Translational activator GCN1 (I79_001227) in Cricetulus griseus [G3GU75]

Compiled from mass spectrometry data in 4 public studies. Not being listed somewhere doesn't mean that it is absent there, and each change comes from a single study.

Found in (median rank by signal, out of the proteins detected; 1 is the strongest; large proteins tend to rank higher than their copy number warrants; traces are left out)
- CHO-K1 cells	no. 120 of 4400 (3 studies, 80 to 950)
- CHO-K1GS cells	no. 520 of 4700 (1 study)

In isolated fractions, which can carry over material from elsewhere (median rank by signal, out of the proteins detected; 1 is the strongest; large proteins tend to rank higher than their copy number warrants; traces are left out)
- CHO cells, subcellular fractions pooled	no. 490 of 4600 (1 study)